== Fjoh_0823 (Hypothetical lipoprotein) in Flavobacterium johnsoniae [A5FLQ8] ==

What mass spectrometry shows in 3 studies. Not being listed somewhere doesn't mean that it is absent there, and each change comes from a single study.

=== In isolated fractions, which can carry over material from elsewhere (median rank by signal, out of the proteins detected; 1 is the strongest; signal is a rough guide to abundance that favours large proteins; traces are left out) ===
- cultured cells, culture medium  rank 7 of 1200 (1 study)
- cultured cells, membranes  rank 180 of 1700 (2 studies)
- cultured cells, outer membrane  rank 250 of 1800 (1 study)